## Il13ra1, Interleukin-13 receptor subunit alpha-1, Mus musculus [O09030]

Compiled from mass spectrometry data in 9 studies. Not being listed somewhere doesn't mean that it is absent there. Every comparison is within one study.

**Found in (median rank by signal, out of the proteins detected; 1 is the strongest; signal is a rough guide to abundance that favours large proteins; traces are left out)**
microglia	#3000 of 6200 (1 study)
colon epithelial cells	#3500 of 7300 (2 studies, 2900 to 4100)
colon epithelium (Mus musculus with Citrobacter rodentium)	#3800 of 6300 (1 study)
C2C12 cells	#4200 of 7200 (1 study)

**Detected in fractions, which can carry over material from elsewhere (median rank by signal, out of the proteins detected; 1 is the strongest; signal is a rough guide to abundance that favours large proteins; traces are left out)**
bone marrow, membranes	#1800 of 8900 (1 study)

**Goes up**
EpCAM+ colonic epithelial cells sorted from distal colon of C57BL/6 mice | wild-type C. rodentium-attached cells (6 dpi) vs uninfected | 2-fold (n=3)
EpCAM+ colonic epithelial cells sorted from distal colon of C57BL/6 mice | CRM12 C. rodentium-attached cells (6 dpi) vs uninfected | 1.6-fold (n=3)
EpCAM+ colonic epithelial cells sorted from distal colon of C57BL/6 mice | C. rodentium-attached vs non-attached cells, wild-type infection at 6 dpi | 1.5-fold (n=3)
EpCAM+ colonic epithelial cells sorted from distal colon of C57BL/6 mice | C. rodentium-attached vs non-attached cells, CRM12 infection at 6 dpi | 1.4-fold (n=3)
MutuDC dendritic cell line from mouse | bafilomycin A1 vs mock | quantified only in BafA1 (n=3)

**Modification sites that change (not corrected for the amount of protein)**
Y399 phosphotyrosine (O09030): mouse NMuMG mammary epithelial cells stably expressing the indicated construct | Fgfr2 lacking exon 18 vs full-length Fgfr2 | 2.7-fold lower (n=3)
Y402 phosphotyrosine (O09030): mouse NMuMG mammary epithelial cells stably expressing the indicated construct | Fgfr2 lacking exon 18 vs full-length Fgfr2 | 2-fold lower (n=3)